Title: rplA Large ribosomal subunit protein uL1 in Zymomonas mobilis

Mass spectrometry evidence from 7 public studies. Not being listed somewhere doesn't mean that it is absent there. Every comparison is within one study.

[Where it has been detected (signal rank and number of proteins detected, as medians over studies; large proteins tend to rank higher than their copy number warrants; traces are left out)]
• cultured cells	no. 42 of 1500 (7 studies, 36 to 50)

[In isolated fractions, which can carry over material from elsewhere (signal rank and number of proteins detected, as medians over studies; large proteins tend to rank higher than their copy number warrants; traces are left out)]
• cultured cells, culture medium	no. 46 of 1200 (1 study)

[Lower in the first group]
• cell pellets of Zymomonas mobilis ZM4 expressing Caulobacter crescentus glycosyl hydrolase GH3; cellobiose-adapted growth vs glucose growth: 1.8-fold (n=3)
• extracellular fraction (culture supernatant) of Zymomonas mobilis ZM4 expressing Caulobacter crescentus glycosyl hydrolase GH3; cellobiose-adapted growth vs glucose growth: 2.3-fold (n=3)